Metabolites in Duponchelia fovealis caterpillars surviving Beauveria bassiana strain Bov 3 versus mock-sprayed controls

Third-instar caterpillars of the strawberry pest Duponchelia fovealis were sprayed with spores of the entomopathogenic fungus Beauveria bassiana strain Bov 3, or with the saline and Tween 80 carrier alone. Larvae that were still alive seven days later were frozen whole, extracted with methanol, chloroform and water, and profiled by gas chromatography-mass spectrometry.

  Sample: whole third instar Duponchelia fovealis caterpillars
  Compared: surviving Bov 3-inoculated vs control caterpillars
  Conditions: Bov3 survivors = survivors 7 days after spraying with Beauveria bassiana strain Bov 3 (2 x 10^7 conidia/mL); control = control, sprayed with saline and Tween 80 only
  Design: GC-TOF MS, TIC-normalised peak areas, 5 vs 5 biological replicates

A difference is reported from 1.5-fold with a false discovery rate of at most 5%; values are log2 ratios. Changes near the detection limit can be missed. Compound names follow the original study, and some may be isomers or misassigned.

Of 98 compounds compared, 9 were higher and 4 lower in “Bov3 survivors” than in “control”.

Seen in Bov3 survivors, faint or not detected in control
compound	replicates_detected
Erythrotetrofuranose	5/5
Galactopyranose	4/5
2-Oxovaleric acid	5/5
Hydroxypyruvic acid	4/5
Uric acid	5/5
Fructose phosphate	4/5
Glucopyranose phosphate	4/5
N-Acetyllysine	5/5
Fucopyranose	4/5

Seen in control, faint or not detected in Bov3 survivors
name	replicates_detected
Palmitic acid	4/5
Erythronic acid	4/5
Cysteine	4/5
1,2,3-Butanetriol	5/5

Sugar phosphates, hydroxypyruvic acid, 2-oxovaleric acid and uric acid were detected only in survivors, while cysteine and palmitic acid were detected only in controls. Uric acid is the main nitrogenous waste of insects. Survivors are a selected subset of exposed larvae.